**Complex III subunit 9 (Os05g0400400), Oryza sativa**

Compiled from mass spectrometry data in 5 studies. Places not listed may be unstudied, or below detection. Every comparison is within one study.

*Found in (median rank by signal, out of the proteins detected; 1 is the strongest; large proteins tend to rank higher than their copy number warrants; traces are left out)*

• seed — no. 1300 of 6000 (1 study)
• leaf — no. 1500 of 7500 (3 studies, 1500 to 4100)
• seedling — no. 2800 of 4200 (1 study)

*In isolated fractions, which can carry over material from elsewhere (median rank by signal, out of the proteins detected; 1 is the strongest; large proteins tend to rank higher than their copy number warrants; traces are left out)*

• shoot, extracellular vesicles — no. 550 of 3900 (1 study)
• shoot, extracellular vesicles (Oryza sativa with Rhizoctonia solani) — no. 560 of 3300 (1 study)

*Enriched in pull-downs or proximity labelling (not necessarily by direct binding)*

• pull-downs from native extracts of 2-week-old rice seedlings; pull-down from GPX1-overexpressing line vs wild type: 4.9× (n=3)